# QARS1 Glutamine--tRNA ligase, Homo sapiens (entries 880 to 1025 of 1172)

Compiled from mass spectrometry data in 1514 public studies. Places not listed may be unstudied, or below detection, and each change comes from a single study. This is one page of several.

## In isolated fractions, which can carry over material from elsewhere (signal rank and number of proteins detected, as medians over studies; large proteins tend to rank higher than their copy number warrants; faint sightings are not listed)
• iPSC-derived cortical neurons, insoluble fraction [no. 350 of 3200 (1 study)]
• foreskin fibroblasts, cytoplasm [no. 470 of 5900 (1 study)]
• PLB-985 cells, extracellular vesicles (Homo sapiens with Aspergillus fumigatus) [no. 240 of 1500 (1 study)]
• RT4 cells, amyloid fraction [no. 230 of 1300 (1 study)]
• Huh7 cells, polysomes (Homo sapiens with Zika virus) [no. 210 of 960 (1 study)]
• iPSC-derived astrocytes, extracellular vesicles (Homo sapiens with JC polyomavirus) [no. 410 of 3600 (1 study)]
• HEK293T cells, FUS droplets [no. 350 of 2400 (1 study)]
• fibroblasts, culture medium [no. 300 of 1700 (1 study)]
• T128 cells, cell surface [no. 380 of 2800 (1 study)]
• HUVEC, culture medium [no. 410 of 3100 (1 study)]
• virions (Zaire ebolavirus with Homo sapiens) [no. 430 of 3300 (1 study)]
• lung cancer cell lines, culture medium [no. 480 of 4100 (1 study)]
• RPMI 8226 cells, cell surface [no. 400 of 2900 (2 studies, 300 to 500)]
• cancer-associated fibroblasts, culture medium [no. 480 of 4100 (1 study)]
• pancreatic cancer cell lines, culture medium [no. 490 of 4100 (1 study)]
• MIA PaCa-2 cells, membranes [no. 370 of 2300 (1 study)]
• MHCC97L cells, extracellular vesicles [no. 300 of 1500 (1 study)]
• K562 cells, NP-40-soluble fraction [no. 580 of 5400 (1 study)]
• HCT116 cells, culture medium [no. 380 of 2400 (1 study)]
• MHCCLM3 cells, extracellular vesicles [no. 300 of 1500 (1 study)]
• HNSCC cell lines, culture medium [no. 440 of 3000 (1 study)]
• iPSC-derived cardiac fibroblast matrix, decellularized extracellular matrix [no. 620 of 5700 (1 study)]
• HT-1197 cells, amyloid fraction [no. 320 of 1500 (1 study)]
• SK-BR-3 cells, membranes [no. 410 of 2500 (1 study)]
• fibroblasts, organelles (Homo sapiens with Murine respirovirus) [no. 690 of 6700 (1 study)]
• HEK293F cells, cytoplasm [no. 640 of 5700 (1 study)]
• stomach, ultrafiltrate below 10 kDa [no. 350 of 1700 (1 study)]
• Huh7 cells, polysomes [no. 270 of 990 (1 study)]
• LoVo cells, extracellular vesicles [no. 380 of 2000 (1 study)]
• fibroblasts, organelles [no. 710 of 6700 (1 study)]
• Jurkat cells, extracellular vesicles [no. 480 of 3100 (2 studies, 440 to 530)]
• LNCaP cells, extracellular vesicles [no. 550 of 3800 (1 study)]
• vascular smooth muscle cells, extracellular vesicles [no. 550 of 3900 (1 study)]
• glioblastoma cells, culture medium [no. 430 of 2400 (1 study)]
• BEAS-2B cells, cytoplasm [no. 560 of 3800 (1 study)]
• keratinocytes, integrin adhesion complexes [no. 340 of 1500 (1 study)]
• colorectal cancer cell lines, culture medium [no. 580 of 4100 (1 study)]
• naive pluripotent stem cells, chromatin [no. 690 of 5600 (1 study)]
• iPSC-derived astrocytes, extracellular vesicles [no. 560 of 3600 (1 study)]
• trophectoderm stem cells, nanovesicles [no. 420 of 2100 (1 study)]
• C-33 A cells, cytoplasm [no. 450 of 2300 (1 study)]
• BV-173 cells, cell surface [no. 470 of 2500 (1 study)]
• engineered vascular tissue, ECM-enriched extract (guanidine) [no. 840 of 7800 (1 study)]
• Expi293F cells, extracellular vesicles [no. 510 of 2900 (1 study)]
• liver, microsomes [no. 600 of 3800 (1 study)]
• U937 cells, culture medium [no. 450 of 2100 (1 study)]
• HCT116 cells, extracellular vesicles [no. 420 of 1800 (1 study)]
• brain microvascular endothelial cells, extracellular vesicles [no. 390 of 1500 (1 study)]
• NCI-H358 cells in decellularized lung scaffold, extracellular matrix extract (Homo sapiens with Rattus norvegicus) [no. 560 of 3000 (1 study)]
• AMO-1 cells, cell surface [no. 530 of 2600 (3 studies, 390 to 690)]
• MM.1S cells, cell surface [no. 560 of 2900 (1 study)]
• HEK293F cells, sucrose cushion pellet [no. 470 of 2000 (1 study)]
• HEK293 cells, chromatin [no. 700 of 4500 (1 study)]
• LS1034 cells, culture medium [no. 810 of 5700 (1 study)]
• KM12L4a cells, culture medium [no. 560 of 2700 (1 study)]
• MDA-MB-231 cells, cytosol [no. 700 of 4200 (1 study)]
• EBV B lymphoblastoid cells, cell surface [no. 570 of 2700 (1 study)]
• HEK293 cells, mitochondria [no. 790 of 5200 (4 studies, 780 to 1700)]
• ARH-77 cells, cell surface [no. 550 of 2500 (1 study)]
• HEK293 cells, polysome fractions 11-20 [no. 530 of 2300 (1 study)]
• SW480 cells, extracellular vesicles [no. 500 of 2000 (1 study)]
• PANC-1 cells, culture medium [no. 600 of 2800 (1 study)]
• JEG-3 cells, extracellular vesicles (Homo sapiens with Zika virus) [no. 450 of 1600 (1 study)]
• myoblasts, membranes [no. 620 of 3000 (1 study)]
• MRC-5 cells, membranes [no. 600 of 2800 (1 study)]
• U2OS cells, mitochondria [no. 530 of 2100 (1 study)]
• AC16 cells, extracellular vesicles [no. 530 of 2000 (1 study)]
• MCF7 cells, extracellular vesicles [no. 600 of 2600 (1 study)]
• KG-1a cells, SMA-resistant membranes [no. 610 of 2700 (1 study)]
• virions (Human betaherpesvirus 5 with Homo sapiens) [no. 620 of 2800 (1 study)]
• MOLM-13 cells, mitochondria [no. 560 of 2100 (1 study)]
• RKO cells, culture medium [no. 570 of 2200 (1 study)]
• IMR-90 cells, soluble fraction [no. 1000 of 7100 (1 study)]
• U2OS cells, nucleus [no. 680 of 3100 (1 study)]
• engineered vascular tissue, soluble extract [no. 1100 of 8100 (1 study)]
• MDS-L cells, nucleus [no. 610 of 2400 (1 study)]
• HEK293 cells, culture medium [no. 630 of 2500 (1 study)]
• PNT2 cells, membranes [no. 690 of 3000 (1 study)]
• KE-37 cells, centrosomes [no. 690 of 3000 (1 study)]
• pancreatic cancer cell lines, cell surface [no. 750 of 3600 (1 study)]
• Jurkat cells, nucleus [no. 560 of 1900 (1 study)]
• HEK293T cells, extracellular vesicles [no. 830 of 4200 (1 study)]
• U2OS cells, mitochondria-enriched membranes [no. 800 of 3900 (1 study)]
• adipocytes, mitochondria [no. 580 of 2000 (1 study)]
• MEG-01 cells, secretome [no. 630 of 2300 (1 study)]
• pancreatic stellate cells, culture medium [no. 600 of 2100 (1 study)]
• HEK293F cells, cytosol [no. 700 of 2900 (1 study)]
• MDA-MB-231 cells, extracellular vesicles [no. 590 of 2000 (1 study)]
• LoVo cells, culture medium [no. 600 of 2100 (1 study)]
• lung adenocarcinoma cell lines, membranes [no. 620 of 2200 (1 study)]
• nasal epithelial cells, mucus [no. 830 of 4000 (1 study)]
• bronchial epithelial cells, mucus [no. 840 of 4000 (1 study)]
• K562 cells, lysosomal insoluble fraction [no. 800 of 3600 (1 study)]
• breast adipose tissue, extracellular vesicles [no. 640 of 2300 (1 study)]
• SH-SY5Y cells, mitochondria [no. 730 of 3000 (1 study)]
• angular gyrus, Sarkosyl-soluble fraction [no. 860 of 4000 (1 study)]
• HCT116 cells, membranes [no. 750 of 3100 (2 studies, 480 to 1000)]
• appendix, lysosome-enriched fraction [no. 640 of 2100 (1 study)]
• HEK293 cells, Sarkosyl-soluble fraction [no. 810 of 3300 (1 study)]
• PC-3 cells, membranes [no. 950 of 4600 (1 study)]
• HCT116 cells, nucleus [no. 840 of 3500 (3 studies, 410 to 1100)]
• MIA PaCa-2 cells, culture medium [no. 730 of 2600 (1 study)]
• H1299 cells, nuclear inclusions [no. 830 of 3300 (1 study)]
• NCCIT cells, membranes [no. 840 of 3400 (1 study)]
• MOLM-14 cells, extracellular vesicles [no. 770 of 2800 (1 study)]
• LAPC-4 cells, extracellular vesicles [no. 1100 of 5600 (1 study)]
• neuroblastoma xenograft, plasma membrane [no. 1000 of 4500 (1 study)]
• U2OS cells, microtubule-enriched residue [no. 830 of 2800 (1 study)]
• colorectal cancer organoids, culture medium [no. 960 of 3700 (1 study)]
• cerebral cortex, microvessels [no. 1200 of 6100 (1 study)]
• spinal cord, synaptoneurosomes [no. 1200 of 5500 (1 study)]
• foreskin fibroblasts, nucleus [no. 1100 of 4500 (1 study)]
• fibroblasts, nucleus (Homo sapiens with Murine respirovirus) [no. 1400 of 6600 (1 study)]
• fibroblasts, nucleus [no. 1500 of 6600 (1 study)]
• angular gyrus, sarkosyl-insoluble fraction [no. 1600 of 7500 (1 study)]
• NBL-S cells, plasma membrane [no. 1300 of 4800 (1 study)]
• NB-EBC1 cells, plasma membrane [no. 1400 of 5000 (1 study)]
• HEK293F cells, nucleus [no. 1400 of 5100 (1 study)]
• A549 cells, early endosomes (Homo sapiens with Influenza A virus) [no. 1700 of 7400 (1 study)]
• glioblastoma cells, mitochondria-associated membranes [no. 1900 of 7500 (1 study)]

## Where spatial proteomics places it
• cytosol [U2OS cells, THP-1 cells]

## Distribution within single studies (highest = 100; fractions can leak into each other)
• liver sinusoidal endothelial cells 100, hepatic stellate cells 94, hepatocytes 53, Kupffer cells 24
• BV-173 cells cell surface 100, EBV B lymphoblastoid cells cell surface 88, KOPN-8 cells cell surface 52, SEM cells cell surface 50, down to REH cells cell surface 19
• U-937 cells 100, MM6 cells 92, SIG-M5 cells 91, Mono-Mac-6 cells 87, down to UT-7 cells 45
• SK-BR-3 cells membranes 100, PNT2 cells membranes 77, Caco-2 cells membranes 26
• HFE cells 100, MKN cells 82, NUGC cells 48
• fractions of trophectoderm stem cells: whole 100, nanovesicles 96, extracellular vesicles 50
• PLC/PRF/5 cells 100, HuH-1 cells 92, HepG2 cells 79, Huh7 cells 74, down to SNU-387 cells 38
• LPS141 cells 100, SK-MEL-2 cells 98, NCI-H2030 cells 86, NCI-H1975 cells 85, down to MCF7 cells 49
• HPAC cells 100, SW1990 cells 89, AsPC-1 cells 81, PANC-1 cells 64, down to Panc 10.05 cells 31
• PLC/PRF/5 cells 100, HuH-1 cells 93, HepG2 cells 79, Huh7 cells 75, down to SNU-387 cells 37
• GIN8 cells 100, astrocytes 31, GIN28 cells 9, GIN31 cells 8
• PANC-1 and stellate cell co-culture 100, PANC-1 cells 100
• PANC-1 cells 100, PANC-1 and stellate cell co-culture 91, pancreatic stellate cells 39
• fractions of neural stem cells: cytosol 100, whole 83, nucleus 37
• fractions of HEK293T cells: microsomes 100, whole 73, REEP5-positive ER membrane vesicles 41
• fractions of MDA-MB-231 cells: small extracellular vesicles 100, blebbisomes 78, motile vesicles 48, large extracellular vesicles 30

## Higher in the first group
• PeS-9 (4 µM, 48 h) vs DMSO vehicle — human 22Rv1 prostate cancer cells — 1.6× (n=3)
• 22Rv1 prostate cancer cells vs benign RWPE-1 cells, both in MEM — human 22Rv1 prostate cancer cells vs human RWPE-1 benign prostate epithelial cells — 1.7× (n=3)
• actinomycin D + nutlin-3a vs untreated — human A549 lung carcinoma cells (lysate) — 1.6× (n=3)
• EBV infection (4 days) vs uninfected — primary B cells isolated from human peripheral blood and cultured — 1.7× (n=3)
• EBV infection (7 days) vs uninfected — primary B cells isolated from human peripheral blood and cultured — 1.8× (n=3)
• EBV infection (14 days) vs uninfected — primary B cells isolated from human peripheral blood and cultured — 1.8× (n=3)
• EBV infection (28 days) vs uninfected — primary B cells isolated from human peripheral blood and cultured — 1.9× (n=3)
• triple-negative breast tumor vs matched adjacent non-tumor tissue — surgically resected breast tissue from patients with triple-negative breast cancer — 1.6× (n=9)
• SARS-CoV-2 infection (24 h) vs mock — human Calu-3 cells — 1.4× (n=3)